Proteome of human KGN granulosa tumor cells transfected with non-targeting control siRNA (rows 1–295 of 5019)

KGN is a cell line established from a human ovarian granulosa cell tumor and is widely used as a model of granulosa cell biology. These cells received a non-targeting control siRNA and serve as the baseline for a knockdown of PUM2, an RNA-binding protein of the Pumilio family that binds specific motifs in messenger RNAs to repress their translation or promote their decay. Whole-cell lysates were digested and measured by label-free data-independent acquisition.

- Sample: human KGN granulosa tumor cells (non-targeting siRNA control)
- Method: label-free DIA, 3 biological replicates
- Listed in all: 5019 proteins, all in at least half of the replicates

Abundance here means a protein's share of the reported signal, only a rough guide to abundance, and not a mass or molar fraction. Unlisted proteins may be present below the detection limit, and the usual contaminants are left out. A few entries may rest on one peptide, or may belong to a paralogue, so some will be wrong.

1. Actin, cytoplasmic 1 (ACTB) [38000 ppm]
2. Vimentin (VIM) [27000 ppm]
3. Protein S100-A6 (S100A6) [24000 ppm]
4. Keratin, type II cytoskeletal 8 (KRT8) [19000 ppm]
5. Histone H2B type 2-F (H2BC18) [18000 ppm]
6. Glyceraldehyde-3-phosphate dehydrogenase (GAPDH) [14000 ppm]
7. Thymosin beta-4 (TMSB4X) [13000 ppm]
8. Elongation factor 1-alpha 1 (EEF1A1) [11000 ppm]
9. Actin, aortic smooth muscle (ACTA2) [11000 ppm]
10. Annexin A2 (ANXA2) [11000 ppm]
11. Tubulin alpha-1C chain (TUBA1C) [10000 ppm]
12. Heat shock protein beta-1 (HSPB1) [9400 ppm]
13. Galectin-1 (LGALS1) [8900 ppm]
14. Histone H2A type 2-A (H2AC18) [8600 ppm]
15. Pyruvate kinase PKM (PKM) [8200 ppm]
16. Histone H4 (H4C1) [8200 ppm]
17. Thioredoxin (TXN) [7500 ppm]
18. Histone H1.4 (H1-4) [7200 ppm]
19. Tubulin beta chain (TUBB) [6700 ppm]
20. Peptidyl-prolyl cis-trans isomerase A (PPIA) [6500 ppm]
21. Alpha-enolase (ENO1) [6500 ppm]
22. Endoplasmic reticulum chaperone BiP (HSPA5) [6400 ppm]
23. Thymosin beta-10 (TMSB10) [6300 ppm]
24. Tubulin beta-3 chain (TUBB3) [6300 ppm]
25. Tubulin beta-6 chain (TUBB6) [6300 ppm]
26. 14-3-3 protein theta (YWHAQ) [6300 ppm]
27. Profilin-1 (PFN1) [5900 ppm]
28. Ubiquitin-ribosomal protein eS31 fusion protein (RPS27A) [5500 ppm]
29. Myosin light polypeptide 6 (MYL6) [5200 ppm]
30. Heat shock protein HSP 90-alpha (HSP90AA1) [5200 ppm]
31. Alpha-actinin-4 (ACTN4) [5100 ppm]
32. Neuroblast differentiation-associated protein AHNAK (AHNAK) [5100 ppm]
33. Histone H3.1 (H3C1) [4900 ppm]
34. Tropomyosin alpha-4 chain (TPM4) [4700 ppm]
35. L-lactate dehydrogenase A chain (LDHA) [4700 ppm]
36. Cofilin-1 (CFL1) [4500 ppm]
37. Myosin-9 (MYH9) [4500 ppm]
38. Annexin A5 (ANXA5) [4500 ppm]
39. Peroxiredoxin-1 (PRDX1) [4400 ppm]
40. Annexin A1 (ANXA1) [4300 ppm]
41. Transgelin-2 (TAGLN2) [4100 ppm]
42. Prelamin-A/C (LMNA) [3900 ppm]
43. 14-3-3 protein zeta/delta (YWHAZ) [3800 ppm]
44. Moesin (MSN) [3700 ppm]
45. Triosephosphate isomerase (TPI1) [3500 ppm]
46. Heat shock cognate 71 kDa protein (HSPA8) [3500 ppm]
47. Tubulin alpha-4A chain (TUBA4A) [3400 ppm]
48. Protein S100-A11 (S100A11) [3400 ppm]
49. Filamin-B (FLNB) [3400 ppm]
50. Ubiquitin carboxyl-terminal hydrolase isozyme L1 (UCHL1) [3400 ppm]
51. Endoplasmin (HSP90B1) [3300 ppm]
52. Heat shock protein HSP 90-beta (HSP90AB1) [3300 ppm]
53. Reticulon-4 (RTN4) [3200 ppm]
54. Caldesmon (CALD1) [3100 ppm]
55. Protein S100-A10 (S100A10) [2900 ppm]
56. Filamin-A (FLNA) [2800 ppm]
57. Chloride intracellular channel protein 1 (CLIC1) [2600 ppm]
58. Nucleolin (NCL) [2600 ppm]
59. Calreticulin (CALR) [2600 ppm]
60. Heterogeneous nuclear ribonucleoproteins A2/B1 (HNRNPA2B1) [2500 ppm]
61. Serpin H1 (SERPINH1) [2500 ppm]
62. 14-3-3 protein gamma (YWHAG) [2400 ppm]
63. Large ribosomal subunit protein P2 (RPLP2) [2400 ppm]
64. Peptidyl-prolyl cis-trans isomerase B (PPIB) [2400 ppm]
65. Fructose-bisphosphate aldolase A (ALDOA) [2400 ppm]
66. Calmodulin-1 (CALM1) [2300 ppm]
67. Microtubule-associated protein 4 (MAP4) [2200 ppm]
68. Myosin regulatory light chain 12B (MYL12B) [2200 ppm]
69. Tubulin beta-8 chain (TUBB8) [2200 ppm]
70. ATP synthase F(1) complex subunit beta, mitochondrial (ATP5F1B) [2000 ppm]
71. Ezrin (EZR) [2000 ppm]
72. Peroxiredoxin-5, mitochondrial (PRDX5) [2000 ppm]
73. Peroxiredoxin-4 (PRDX4) [2000 ppm]
74. Myristoylated alanine-rich C-kinase substrate (MARCKS) [2000 ppm]
75. CD44 antigen (CD44) [2000 ppm]
76. Barrier-to-autointegration factor (BANF1) [1900 ppm]
77. Putative histone H2B type 2-C (H2BC20P) [1900 ppm]
78. Phosphoglycerate kinase 1 (PGK1) [1900 ppm]
79. Superoxide dismutase [Cu-Zn] (SOD1) [1900 ppm]
80. Protein disulfide-isomerase (P4HB) [1800 ppm]
81. Heterogeneous nuclear ribonucleoprotein K (HNRNPK) [1800 ppm]
82. Macrophage migration inhibitory factor (MIF) [1800 ppm]
83. Tubulin beta-4B chain (TUBB4B) [1800 ppm]
84. Elongation factor 2 (EEF2) [1800 ppm]
85. Large ribosomal subunit protein uL15 (RPL27A) [1700 ppm]
86. Cathepsin B (CTSB) [1700 ppm]
87. Histone H1.5 (H1-5) [1700 ppm]
88. Phosphoglycerate mutase 1 (PGAM1) [1700 ppm]
89. Small ribosomal subunit protein uS7 (RPS5) [1600 ppm]
90. Myosin regulatory light polypeptide 9 (MYL9) [1600 ppm]
91. SH3 domain-binding glutamic acid-rich-like protein 3 (SH3BGRL3) [1600 ppm]
92. Adenylyl cyclase-associated protein 1 (CAP1) [1600 ppm]
93. Alpha-actinin-1 (ACTN1) [1500 ppm]
94. Transketolase (TKT) [1500 ppm]
95. Tryptophan--tRNA ligase, cytoplasmic (WARS1) [1500 ppm]
96. Prosaposin (PSAP) [1500 ppm]
97. 10 kDa heat shock protein, mitochondrial (HSPE1) [1500 ppm]
98. Vinculin (VCL) [1500 ppm]
99. Glutathione S-transferase P (GSTP1) [1400 ppm]
100. Small ribosomal subunit protein uS4 (RPS9) [1400 ppm]
101. Protein disulfide-isomerase A3 (PDIA3) [1400 ppm]
102. Calumenin (CALU) [1400 ppm]
103. Eukaryotic translation initiation factor 5A-1 (EIF5A) [1400 ppm]
104. Small ribosomal subunit protein eS25 (RPS25) [1400 ppm]
105. Small ribosomal subunit protein uS2 (RPSA) [1400 ppm]
106. Glucose-6-phosphate 1-dehydrogenase (G6PD) [1400 ppm]
107. Nucleophosmin (NPM1) [1300 ppm]
108. ADP/ATP translocase 2 (SLC25A5) [1300 ppm]
109. Plastin-3 (PLS3) [1300 ppm]
110. 14-3-3 protein epsilon (YWHAE) [1300 ppm]
111. Histone H3-7 (H3-7) [1300 ppm]
112. Cystatin-B (CSTB) [1300 ppm]
113. Large ribosomal subunit protein uL11 (RPL12) [1300 ppm]
114. Small ribosomal subunit protein uS11 (RPS14) [1300 ppm]
115. 60 kDa heat shock protein, mitochondrial (HSPD1) [1300 ppm]
116. Interferon-induced transmembrane protein 3 (IFITM3) [1200 ppm]
117. Cathepsin D (CTSD) [1200 ppm]
118. Integrin beta-1 (ITGB1) [1200 ppm]
119. Large ribosomal subunit protein uL23 (RPL23A) [1200 ppm]
120. Small ribosomal subunit protein uS10 (RPS20) [1200 ppm]
121. Heterogeneous nuclear ribonucleoproteins C1/C2 (HNRNPC) [1200 ppm]
122. ATP synthase F(1) complex subunit alpha, mitochondrial (ATP5F1A) [1200 ppm]
123. Tropomyosin alpha-1 chain (TPM1) [1200 ppm]
124. CD59 glycoprotein (CD59) [1200 ppm]
125. Calponin-3 (CNN3) [1200 ppm]
126. Coronin-1C (CORO1C) [1100 ppm]
127. Calnexin (CANX) [1100 ppm]
128. Nucleoside diphosphate kinase A (NME1) [1100 ppm]
129. High mobility group protein B1 (HMGB1) [1100 ppm]
130. Small ribosomal subunit protein eS8 (RPS8) [1100 ppm]
131. Fatty acid-binding protein, heart (FABP3) [1100 ppm]
132. HLA class I histocompatibility antigen, A alpha chain (HLA-A) [1100 ppm]
133. Rho GDP-dissociation inhibitor 1 (ARHGDIA) [1100 ppm]
134. Small ribosomal subunit protein eS19 (RPS19) [1100 ppm]
135. Epithelial membrane protein 3 (EMP3) [1100 ppm]
136. Tubulin beta-2B chain (TUBB2B) [1100 ppm]
137. CD63 antigen (CD63) [1100 ppm]
138. Lysosome-associated membrane glycoprotein 2 (LAMP2) [1100 ppm]
139. Elongation factor 1-gamma (EEF1G) [1100 ppm]
140. Ribonuclease inhibitor (RNH1) [1100 ppm]
141. Large ribosomal subunit protein eL8 (RPL7A) [1100 ppm]
142. Peroxiredoxin-6 (PRDX6) [1100 ppm]
143. Protein disulfide-isomerase A6 (PDIA6) [1100 ppm]
144. Clathrin heavy chain 1 (CLTC) [1100 ppm]
145. Small ribosomal subunit protein eS28 (RPS28) [1100 ppm]
146. Nucleoside diphosphate kinase B (NME2) [1100 ppm]
147. Protein transport protein Sec31A (SEC31A) [1100 ppm]
148. LIM and SH3 domain protein 1 (LASP1) [1100 ppm]
149. Caveolin-1 (CAV1) [1100 ppm]
150. Elongation factor 1-delta (EEF1D) [1100 ppm]
151. Small ribosomal subunit protein uS13 (RPS18) [1100 ppm]
152. Large ribosomal subunit protein uL4 (RPL4) [1000 ppm]
153. Heterogeneous nuclear ribonucleoprotein D0 (HNRNPD) [1000 ppm]
154. Cysteine and glycine-rich protein 1 (CSRP1) [1000 ppm]
155. F-actin-capping protein subunit alpha-1 (CAPZA1) [1000 ppm]
156. Small ribosomal subunit protein uS5 (RPS2) [1000 ppm]
157. WD repeat-containing protein 1 (WDR1) [1000 ppm]
158. Small ribosomal subunit protein eS1 (RPS3A) [1000 ppm]
159. Collagen alpha-1(I) chain (COL1A1) [1000 ppm]
160. NADH-cytochrome b5 reductase 3 (CYB5R3) [990 ppm]
161. Elongation factor 1-beta (EEF1B2) [980 ppm]
162. Large ribosomal subunit protein eL19 (RPL19) [980 ppm]
163. Chloride intracellular channel protein 4 (CLIC4) [980 ppm]
164. Thioredoxin-dependent peroxide reductase, mitochondrial (PRDX3) [970 ppm]
165. Large ribosomal subunit protein eL14 (RPL14) [970 ppm]
166. Protein S100-A2 (S100A2) [970 ppm]
167. Cytoskeleton-associated protein 4 (CKAP4) [960 ppm]
168. Small ribosomal subunit protein eS12 (RPS12) [950 ppm]
169. Large ribosomal subunit protein uL10 (RPLP0) [940 ppm]
170. Dihydropyrimidinase-related protein 2 (DPYSL2) [930 ppm]
171. Dynein light chain 1, cytoplasmic (DYNLL1) [920 ppm]
172. Stress-70 protein, mitochondrial (HSPA9) [920 ppm]
173. Synaptic vesicle membrane protein VAT-1 homolog (VAT1) [920 ppm]
174. Tropomyosin alpha-3 chain (TPM3) [920 ppm]
175. Dihydropyrimidinase-related protein 3 (DPYSL3) [920 ppm]
176. 14-3-3 protein beta/alpha (YWHAB) [920 ppm]
177. Talin-1 (TLN1) [910 ppm]
178. Heterogeneous nuclear ribonucleoprotein U (HNRNPU) [910 ppm]
179. GTP-binding nuclear protein Ran (RAN) [910 ppm]
180. Phosphatidylethanolamine-binding protein 1 (PEBP1) [900 ppm]
181. Beta-2-microglobulin (B2M) [900 ppm]
182. Tubulin beta-4A chain (TUBB4A) [900 ppm]
183. Myotrophin (MTPN) [880 ppm]
184. L-lactate dehydrogenase B chain (LDHB) [880 ppm]
185. Ras GTPase-activating-like protein IQGAP1 (IQGAP1) [880 ppm]
186. Ubiquitin-like protein ISG15 (ISG15) [870 ppm]
187. Annexin A6 (ANXA6) [860 ppm]
188. Large ribosomal subunit protein eL29 (RPL29) [860 ppm]
189. Vesicle-associated membrane protein-associated protein A (VAPA) [860 ppm]
190. Transgelin (TAGLN) [860 ppm]
191. Fatty acid synthase (FASN) [860 ppm]
192. Acyl-CoA-binding protein (DBI) [850 ppm]
193. Large ribosomal subunit protein uL24 (RPL26) [850 ppm]
194. Rho-related GTP-binding protein RhoC (RHOC) [850 ppm]
195. Enhancer of rudimentary homolog (ERH) [850 ppm]
196. Small ribosomal subunit protein eS6 (RPS6) [840 ppm]
197. Small ribosomal subunit protein uS15 (RPS13) [840 ppm]
198. Spectrin alpha chain, non-erythrocytic 1 (SPTAN1) [840 ppm]
199. Plectin (PLEC) [840 ppm]
200. Small ribosomal subunit protein eS4, X isoform (RPS4X) [830 ppm]
201. Ubiquitin-like modifier-activating enzyme 1 (UBA1) [830 ppm]
202. ATP-dependent RNA helicase A (DHX9) [830 ppm]
203. Histone H2A.Z (H2AZ1) [830 ppm]
204. Large ribosomal subunit protein uL30 (RPL7) [830 ppm]
205. Ubiquitin-like FUBI-ribosomal protein eS30 fusion protein (FAU) [820 ppm]
206. Large ribosomal subunit protein uL5 (RPL11) [810 ppm]
207. UDP-glucose 6-dehydrogenase (UGDH) [800 ppm]
208. Y-box-binding protein 1 (YBX1) [800 ppm]
209. Large ribosomal subunit protein uL18 (RPL5) [800 ppm]
210. Parkinson disease protein 7 (PARK7) [800 ppm]
211. Small ribosomal subunit protein uS17 (RPS11) [790 ppm]
212. Thioredoxin reductase 1, cytoplasmic (TXNRD1) [780 ppm]
213. Large ribosomal subunit protein eL18 (RPL18) [780 ppm]
214. Large ribosomal subunit protein uL22 (RPL17) [780 ppm]
215. Small ribosomal subunit protein uS12 (RPS23) [770 ppm]
216. Translationally-controlled tumor protein (TPT1) [770 ppm]
217. Heterogeneous nuclear ribonucleoprotein A1 (HNRNPA1) [770 ppm]
218. Na(+)/H(+) exchange regulatory cofactor NHE-RF1 (NHERF1) [770 ppm]
219. Large ribosomal subunit protein uL2 (RPL8) [760 ppm]
220. Lysosome-associated membrane glycoprotein 1 (LAMP1) [760 ppm]
221. Rab GDP dissociation inhibitor beta (GDI2) [760 ppm]
222. Zyxin (ZYX) [760 ppm]
223. Major vault protein (MVP) [760 ppm]
224. Isocitrate dehydrogenase [NADP] cytoplasmic (IDH1) [760 ppm]
225. Poly(rC)-binding protein 1 (PCBP1) [760 ppm]
226. Carbonyl reductase [NADPH] 1 (CBR1) [750 ppm]
227. Malate dehydrogenase, mitochondrial (MDH2) [750 ppm]
228. Gelsolin (GSN) [750 ppm]
229. Large ribosomal subunit protein uL1 (RPL10A) [750 ppm]
230. Small ribosomal subunit protein uS3 (RPS3) [740 ppm]
231. Cell division control protein 42 homolog (CDC42) [740 ppm]
232. Glycine--tRNA ligase (GARS1) [730 ppm]
233. Large ribosomal subunit protein eL6 (RPL6) [730 ppm]
234. Protein disulfide-isomerase A4 (PDIA4) [730 ppm]
235. Cytosol aminopeptidase (LAP3) [720 ppm]
236. Non-selective voltage-gated ion channel VDAC1 (VDAC1) [710 ppm]
237. Neutral alpha-glucosidase AB (GANAB) [710 ppm]
238. Small ribosomal subunit protein eS26 (RPS26) [700 ppm]
239. Large ribosomal subunit protein eL15 (RPL15) [690 ppm]
240. Large ribosomal subunit protein eL27 (RPL27) [690 ppm]
241. Large ribosomal subunit protein eL31 (RPL31) [690 ppm]
242. ADP-ribosylation factor 4 (ARF4) [680 ppm]
243. 14-3-3 protein eta (YWHAH) [670 ppm]
244. Citrate synthase, mitochondrial (CS) [670 ppm]
245. Nucleosome assembly protein 1-like 4 (NAP1L4) [660 ppm]
246. Ras-related C3 botulinum toxin substrate 1 (RAC1) [660 ppm]
247. Peptidyl-prolyl cis-trans isomerase FKBP1A (FKBP1A) [650 ppm]
248. T-complex protein 1 subunit gamma (CCT3) [650 ppm]
249. Aconitate hydratase, mitochondrial (ACO2) [650 ppm]
250. Actin-related protein 2 (ACTR2) [640 ppm]
251. Nascent polypeptide-associated complex subunit alpha, muscle-specific form (NACA) [640 ppm]
252. Non-selective voltage-gated ion channel VDAC2 (VDAC2) [640 ppm]
253. Probable ATP-dependent RNA helicase DDX17 (DDX17) [640 ppm]
254. Perilipin-3 (PLIN3) [640 ppm]
255. Small ribosomal subunit protein eS10 (RPS10) [640 ppm]
256. Putative protein-lysine deacylase ABHD14B (ABHD14B) [630 ppm]
257. Aldo-keto reductase family 1 member C3 (AKR1C3) [630 ppm]
258. Large ribosomal subunit protein uL14 (RPL23) [630 ppm]
259. Leucine-rich repeat-containing protein 59 (LRRC59) [630 ppm]
260. Glucose-6-phosphate isomerase (GPI) [620 ppm]
261. T-complex protein 1 subunit delta (CCT4) [620 ppm]
262. Small ribosomal subunit protein uS8 (RPS15A) [620 ppm]
263. Poly(rC)-binding protein 2 (PCBP2) [620 ppm]
264. Guanine nucleotide-binding protein G(I)/G(S)/G(O) subunit gamma-12 (GNG12) [620 ppm]
265. Heterogeneous nuclear ribonucleoprotein Q (SYNCRIP) [610 ppm]
266. Adenosine 5'-monophosphoramidase HINT1 (HINT1) [610 ppm]
267. Ferritin heavy chain (FTH1) [610 ppm]
268. Glucosidase 2 subunit beta (PRKCSH) [610 ppm]
269. Heterogeneous nuclear ribonucleoprotein H (HNRNPH1) [610 ppm]
270. Protein S100-A16 (S100A16) [610 ppm]
271. Voltage-gated monoatomic cation channel TMEM109 (TMEM109) [600 ppm]
272. Peptidyl-prolyl cis-trans isomerase FKBP10 (FKBP10) [600 ppm]
273. ATP-binding cassette sub-family B member 6 (ABCB6) [600 ppm]
274. Malate dehydrogenase, cytoplasmic (MDH1) [600 ppm]
275. Aldo-keto reductase family 1 member B1 (AKR1B1) [600 ppm]
276. Reticulocalbin-1 (RCN1) [600 ppm]
277. Cysteine-rich protein 2 (CRIP2) [600 ppm]
278. Septin-2 (SEPTIN2) [600 ppm]
279. Heterogeneous nuclear ribonucleoprotein D-like (HNRNPDL) [600 ppm]
280. Actin-related protein 2/3 complex subunit 1B (ARPC1B) [600 ppm]
281. Ras-related protein Rab-1A (RAB1A) [590 ppm]
282. ADP-ribosylation factor 3 (ARF3) [590 ppm]
283. ATP-citrate synthase (ACLY) [590 ppm]
284. F-actin-capping protein subunit beta (CAPZB) [590 ppm]
285. Small ribosomal subunit protein uS9 (RPS16) [590 ppm]
286. Ras-related protein Rap-1b (RAP1B) [590 ppm]
287. T-complex protein 1 subunit theta (CCT8) [590 ppm]
288. Spectrin beta chain, non-erythrocytic 1 (SPTBN1) [580 ppm]
289. Dynactin subunit 2 (DCTN2) [580 ppm]
290. Ras-related protein Rab-7a (RAB7A) [580 ppm]
291. Guanine nucleotide-binding protein G(I)/G(S)/G(T) subunit beta-1 (GNB1) [580 ppm]
292. 5'-nucleotidase (NT5E) [580 ppm]
293. Metallothionein-2 (MT2A) [580 ppm]
294. Small ribosomal subunit protein RACK1 (RACK1) [580 ppm]
295. RNA-binding protein FUS (FUS) [580 ppm]

The most abundant proteins are cytoskeletal: cytoplasmic actin, vimentin, several tubulins, tropomyosin, cofilin and profilin, together with core histones and glycolytic enzymes such as GAPDH, enolase and pyruvate kinase. Vimentin and keratin 8 both rank near the top, a mixed mesenchymal and epithelial intermediate-filament pattern that granulosa cells are known to show. Smooth-muscle actin and the neuronal tubulin beta-3 are also prominent, as is common in cultured tumor lines.